Homo sapiens STAMBP – STAM-binding protein [O95630] (entries 1 to 204 of 613)

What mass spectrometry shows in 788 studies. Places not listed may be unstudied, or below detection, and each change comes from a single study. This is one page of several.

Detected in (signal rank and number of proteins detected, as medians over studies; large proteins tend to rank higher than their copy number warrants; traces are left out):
mammary xenograft tumor (Homo sapiens with Mus musculus)	rank 1100 of 8100 (1 study)
2-cell embryo	rank 1100 of 6100 (1 study)
Merkel cell carcinoma xenograft tumor (Homo sapiens with Mus musculus)	rank 1500 of 11000 (1 study)
SK-MEL-28 cells	rank 1600 of 11000 (1 study)
Ewing sarcoma cells	rank 1400 of 7300 (1 study)
blood	rank 1100 of 3400 (1 study)
germinal vesicle oocytes	rank 1400 of 6000 (1 study)
prostate cancer organoids	rank 1600 of 7100 (1 study)
QBI-293 cells	rank 1600 of 7000 (1 study)
bronchial epithelial cells	rank 1400 of 5500 (1 study)
LM2 cells	rank 1700 of 7400 (1 study)
iPSC-derived astrocytes (Homo sapiens with JC polyomavirus)	rank 1700 of 7600 (1 study)
ARPE-19 cells	rank 1600 of 6600 (2 studies, 1500 to 1600)
bronchial epithelial cells (Homo sapiens with Severe acute respiratory syndrome-related coronavirus)	rank 1500 of 5400 (1 study)
kidney tubular epithelial cells	rank 1900 of 9200 (1 study)
CD8+ T cells	rank 1100 of 2900 (1 study)
femoral artery	rank 1200 of 3600 (1 study)
1321N1 cells	rank 2200 of 11000 (1 study)
CD34+ hematopoietic stem/progenitor cells	rank 1800 of 7000 (1 study)
MD55A3 cells	rank 1900 of 7700 (1 study)
mammary epithelial and breast cancer cell lines	rank 1400 of 4300 (1 study)
bronchial epithelial cells (Homo sapiens with Severe acute respiratory syndrome coronavirus 2)	rank 1600 of 5400 (1 study)
intestinal organoid monolayers (Homo sapiens with microbial community)	rank 1700 of 6300 (1 study)
Caco-2 cells	rank 1600 of 5200 (5 studies, 1300 to 2700)
Ramos cells	rank 1600 of 5500 (4 studies, 1300 to 1700)
SNU-423 cells	rank 1800 of 6600 (1 study)
NCI-H660 cells	rank 2200 of 9500 (1 study)
NCI-H1650 cells	rank 1300 of 3300 (1 study)
NCI-H2030 cells	rank 1700 of 5600 (2 studies, 1600 to 1800)
LS1034 cells	rank 2000 of 7900 (1 study)
A-498 cells	rank 1700 of 5300 (2 studies, 1600 to 1800)
HEK293A cells	rank 1500 of 4400 (1 study)
cardiac organoids	rank 1900 of 6600 (1 study)
QH cells	rank 1400 of 3500 (1 study)
HBEC3-KT cells	rank 1600 of 4600 (1 study)
OV81.2 cells	rank 2000 of 7200 (1 study)
JeKo-1 cells	rank 1800 of 5500 (1 study)
SW1990 cells	rank 2000 of 7000 (1 study)
blood platelets	rank 1400 of 3700 (2 studies, 1400 to 1500)
EGI-1 cells	rank 1800 of 5800 (1 study)
U937 cells	rank 2000 of 6800 (2 studies, 1800 to 2100)
HFFF-TERT fibroblasts (Homo sapiens with human cytomegalovirus)	rank 1800 of 5800 (1 study)
luminal progenitor cells	rank 1800 of 5800 (1 study)
SiHa cells (Homo sapiens with Human papillomavirus type 16)	rank 1500 of 3900 (1 study)
platelets	rank 1400 of 3500 (5 studies, 1300 to 2200)
OCI-Ly1 cells	rank 2100 of 7900 (1 study)
Caki-2 cells	rank 1400 of 3300 (1 study)
HMy2.C1R cells	rank 2100 of 7700 (1 study)
NCI-H292 cells	rank 1900 of 6000 (1 study)
prefrontal cortex	rank 2300 of 8500 (1 study)
U2OS cells	rank 2000 of 6400 (15 studies, middle half 1800 to 2600)
DAOY cells	rank 1900 of 5900 (2 studies, 1300 to 2500)
N/TERT keratinocytes	rank 1700 of 4700 (1 study)
BT-20 cells	rank 2000 of 6000 (2 studies, 1900 to 2000)
low-grade serous ovarian carcinoma cell lines	rank 1900 of 5500 (1 study)
A549 cells (Homo sapiens with Simian adenovirus Y25 with Severe acute respiratory syndrome coronavirus 2)	rank 2000 of 6400 (1 study)
HFFF2 cells	rank 2100 of 6700 (1 study)
naive T cells	rank 1900 of 5400 (1 study)
OECM-1 cells	rank 2100 of 6700 (1 study)
ovarian clear cell carcinoma cells	rank 2000 of 6100 (1 study)
skin organoid epidermis	rank 2200 of 7100 (1 study)
A549-hACE2 cells	rank 2100 of 6700 (1 study)
A549-hACE2 cells (Homo sapiens with Severe acute respiratory syndrome coronavirus 2)	rank 2100 of 6700 (1 study)
lymphoma cell lines	rank 2500 of 9100 (1 study)
SK-N-BE(2) cells	rank 2100 of 6600 (2 studies, 2000 to 2300)
lentoid bodies	rank 2500 of 8700 (1 study)
leukemic stem/progenitor cells	rank 2300 of 7800 (1 study)
Ishikawa cells	rank 1900 of 5400 (2 studies, 1700 to 2200)
COR-L24 cells	rank 2400 of 8500 (1 study)
proximal tubular epithelial cells	rank 2100 of 6400 (1 study)
colon organoids	rank 1900 of 4800 (2 studies, 1100 to 2600)
T-ALL cells	rank 2300 of 7500 (1 study)
A549-ACE2 cells (Homo sapiens with Severe acute respiratory syndrome-related coronavirus)	rank 2000 of 5700 (1 study)
memory T cells	rank 2000 of 5500 (1 study)
prostate	rank 1800 of 4700 (2 studies, 1600 to 2100)
MM.1S cells	rank 2000 of 5600 (8 studies, middle half 1700 to 2300)
K029A cells	rank 2200 of 6600 (1 study)
A549 cells	rank 2200 of 6500 (23 studies, middle half 2000 to 2700)
mesenchymal stem cells	rank 2300 of 6900 (2 studies, 2100 to 2400)
neuroepithelial stem cells	rank 1600 of 3200 (1 study)
LPS141 cells	rank 2300 of 6600 (1 study)
SW480 and SW620 cells	rank 1700 of 3700 (1 study)
LS180 cells	rank 2900 of 11000 (1 study)
DU145 cells	rank 2200 of 6200 (2 studies, 1800 to 2600)
SK-MEL-2 cells	rank 2200 of 6600 (1 study)
WM239A cells	rank 2400 of 7200 (1 study)
CaOV3 cells	rank 2000 of 5000 (1 study)
ACHN cells	rank 1600 of 3400 (1 study)
mobilized peripheral blood CD34+ cells	rank 2600 of 8300 (1 study)
myotubes	rank 1900 of 4800 (1 study)
MOLT-4 cells	rank 2100 of 5600 (2 studies, 1800 to 2400)
NALM-6 cells	rank 2500 of 8100 (1 study)
colon goblet cells	rank 2300 of 6800 (1 study)
RC-K8 cells	rank 2500 of 7800 (1 study)
RPMI-8226 cells	rank 2200 of 6200 (2 studies, 1800 to 2600)
A549 cells (Homo sapiens with Influenza B virus)	rank 2100 of 5300 (1 study)
endothelial colony forming cells	rank 2600 of 8300 (1 study)
mesangial cells	rank 2400 of 6800 (1 study)
H441 cells	rank 2500 of 7700 (2 studies, 2200 to 2900)
Caco-2 cells (Homo sapiens with Severe acute respiratory syndrome coronavirus 2)	rank 2000 of 5100 (4 studies, 1400 to 2700)
MV4-11 cells	rank 2300 of 6300 (6 studies, 1500 to 2900)
SaOS-2 cells	rank 2400 of 7000 (1 study)
ML-2 cells	rank 2200 of 5800 (1 study)
bone marrow plasma cells	rank 2200 of 5900 (1 study)
KM12L4a cells	rank 2200 of 5600 (1 study)
melanoma	rank 2500 of 7300 (3 studies, 2200 to 2900)
T24 cells	rank 2200 of 5700 (3 studies, 1000 to 3800)
pancreatic tumor	rank 2600 of 8200 (2 studies, 2300 to 2900)
exocrine pancreas parenchyma	rank 2200 of 5900 (1 study)
SW1463 cells	rank 2700 of 8600 (1 study)
MUTZ-3 cells	rank 1900 of 4200 (1 study)
SD-1 cells	rank 2200 of 5700 (1 study)
hTERT RPE-1 cells	rank 2600 of 7800 (2 studies, 2400 to 2800)
MDA-MB-231 cells	rank 2200 of 5600 (25 studies, middle half 1900 to 2400)
embryonic stem cells	rank 2500 of 7200 (5 studies, 2000 to 4000)
SKM-1 cells	rank 2300 of 6000 (1 study)
podocytes	rank 1600 of 2900 (1 study)
patient-derived tumoroids	rank 2400 of 6600 (1 study)
microglia	rank 2500 of 7200 (1 study)
HT-29 cells	rank 2600 of 7500 (5 studies, 1900 to 3200)
A549 cells (Homo sapiens with Severe acute respiratory syndrome coronavirus 2)	rank 2000 of 4500 (3 studies, 2000 to 2900)
RS4;11 cells	rank 2300 of 5800 (1 study)
neural stem cells	rank 2700 of 8400 (2 studies, 2100 to 3400)
pancreatic islets	rank 2500 of 6900 (1 study)
HEK293 cells	rank 2500 of 6900 (35 studies, middle half 1900 to 2900)
differentiated neurons	rank 1700 of 3200 (1 study)
pancreas	rank 2400 of 6200 (3 studies, 2200 to 2500)
Hs 578T cells	rank 2200 of 5500 (1 study)
EOL-1 cells	rank 2300 of 5900 (1 study)
SKOV3-IP1 cells	rank 2400 of 6300 (1 study)
HPAC cells	rank 2400 of 6100 (1 study)
skin fibroblasts	rank 2100 of 4900 (4 studies, 930 to 4700)
SH-SY5Y cells	rank 2600 of 7500 (12 studies, middle half 2500 to 3100)
kidney tubulointerstitium	rank 2500 of 6800 (1 study)
SK-OV-3 cells	rank 2100 of 4800 (3 studies, 2100 to 2700)
granulosa cells	rank 1900 of 4000 (4 studies, 1900 to 2400)
adrenal gland	rank 2500 of 6900 (2 studies, 2500 to 2600)
MCF-7 cells	rank 2200 of 5200 (24 studies, middle half 2000 to 2600)
MDA-MB-468 cells	rank 2500 of 6700 (3 studies, 1900 to 2900)
iPSC-derived dopaminergic neurons	rank 2900 of 8800 (1 study)
MCF7 and T47D cells	rank 2600 of 7400 (1 study)
keratinocytes	rank 1900 of 4000 (5 studies, 1600 to 2000)
white matter	rank 1800 of 3600 (3 studies, 1400 to 2000)
SK-N-SH cells (Homo sapiens with Severe acute respiratory syndrome coronavirus 2)	rank 2100 of 4600 (1 study)
VL-17A cells	rank 2400 of 6100 (1 study)
induced neurons	rank 2700 of 7600 (3 studies, 2000 to 3500)
U251 cells	rank 2500 of 6600 (2 studies, 1900 to 3100)
SK-N-BE(2) cells (Homo sapiens with Human alphaherpesvirus 3)	rank 2300 of 5600 (1 study)
dermal microvascular endothelial cells	rank 2500 of 6700 (2 studies, 1700 to 3300)
THP-1 macrophages (Homo sapiens with Vaccinia virus)	rank 2600 of 7200 (1 study)
Jurkat cells	rank 2500 of 6500 (13 studies, middle half 2200 to 2700)
glioblastoma cells	rank 2600 of 6800 (4 studies, 1600 to 4500)
jejunal enteroids	rank 2500 of 6700 (1 study)
Capan-2 cells	rank 2200 of 4900 (1 study)
H1299 cells	rank 2700 of 7300 (3 studies, 2500 to 3300)
PL-21 cells	rank 2400 of 5700 (1 study)
skeletal muscle myotubes	rank 1900 of 3600 (1 study)
SW480 cells	rank 2600 of 7200 (6 studies, 1700 to 3400)
CA1 region of hippocampus	rank 2300 of 5300 (1 study)
neutrophils	rank 2000 of 3900 (2 studies, 1400 to 2500)
cholangiocytes	rank 2700 of 7500 (1 study)
LOUCY cells	rank 1900 of 3600 (1 study)
glioma stem cells	rank 2900 of 8500 (2 studies, 1900 to 3900)
OPM-2 cells	rank 2800 of 8100 (1 study)
Panc 10.05 cells	rank 2300 of 5500 (1 study)
NLF cells	rank 1900 of 3600 (1 study)
synovial membrane	rank 2600 of 7000 (1 study)
A673 cells	rank 2400 of 5900 (2 studies, 2100 to 2700)
urothelial cells (Homo sapiens with BK polyomavirus)	rank 2700 of 7500 (1 study)
Calu-3 cells (Homo sapiens with Severe acute respiratory syndrome coronavirus 2)	rank 2700 of 7400 (4 studies, 2100 to 2900)
prostate tumor orthograft (Homo sapiens with Mus musculus)	rank 1700 of 3000 (1 study)
differentiated neural progenitor cells	rank 2400 of 5900 (1 study)
OVCAR-3 cells	rank 3000 of 8700 (2 studies, 2900 to 3000)
urothelial cells	rank 2800 of 7500 (1 study)
NB1 cells	rank 2900 of 8300 (2 studies, 2300 to 3500)
jejunal mucosa	rank 2600 of 6400 (1 study)
HMC3 cells	rank 2900 of 8100 (2 studies, 2500 to 3300)
SU-DIPGXIII cells	rank 1600 of 2600 (1 study)
SW620 cells	rank 2700 of 7200 (2 studies)
GSC456 glioblastoma stem cells	rank 2700 of 7000 (1 study)
AsPC-1 cells	rank 2300 of 5300 (2 studies, 2300 to 2400)
22Rv1 cells	rank 2500 of 6000 (5 studies, 2000 to 3500)
A431 cells	rank 2900 of 7900 (3 studies, 2800 to 3000)
LS174T cells	rank 2500 of 6000 (1 study)
colon mucosa	rank 2300 of 4900 (1 study)
HEK293T cells	rank 2500 of 5800 (34 studies, middle half 2100 to 3100)
fibroblastic foci	rank 1700 of 2700 (1 study)
MDA-MB-415 cells	rank 2100 of 4000 (1 study)
CD8+ CAR-T cells	rank 2600 of 6400 (1 study)
jejunal enterocytes	rank 2600 of 6200 (1 study)
exocrine pancreas	rank 2500 of 5800 (2 studies, 1900 to 3100)
MRC-5 cells	rank 2500 of 5900 (1 study)
MRC-5 cells (Homo sapiens with Simian adenovirus Y25 with Severe acute respiratory syndrome coronavirus 2)	rank 2500 of 5900 (1 study)
cartilage chondrocytes	rank 1800 of 3100 (1 study)
perirhinal cortex	rank 2300 of 4900 (1 study)
A375 cells	rank 2600 of 6100 (11 studies, middle half 2400 to 2800)
medulla oblongata	rank 1800 of 2900 (1 study)
LP-1 cells	rank 3000 of 8100 (1 study)
Panc-1 cells	rank 2700 of 6800 (4 studies, 1600 to 3700)
ERα-CALUX cells	rank 2300 of 4700 (1 study)
midbrain organoids	rank 2600 of 6300 (1 study)
giant cell tumor of bone cells	rank 2800 of 7000 (1 study)
BJ-5ta cells	rank 2700 of 6400 (1 study)
testis	rank 2500 of 5700 (1 study)